## TG 17:1_18:1_22:1

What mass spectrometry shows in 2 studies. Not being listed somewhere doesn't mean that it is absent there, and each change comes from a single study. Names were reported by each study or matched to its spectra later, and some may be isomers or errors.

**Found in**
- Angus cells (Canis lupus familiaris)  1 study
- C2 cells (Canis lupus familiaris)  1 study
- CML6M cells (Canis lupus familiaris)  1 study
- CMT12 cells (Canis lupus familiaris)  1 study
- CMT27 cells (Canis lupus familiaris)  1 study
- D17 cells (Canis lupus familiaris)  1 study
- Moresco cells (Canis lupus familiaris)  1 study
- Yamane cells (Canis lupus familiaris)  1 study
- Hep3B cells (Homo sapiens)  1 study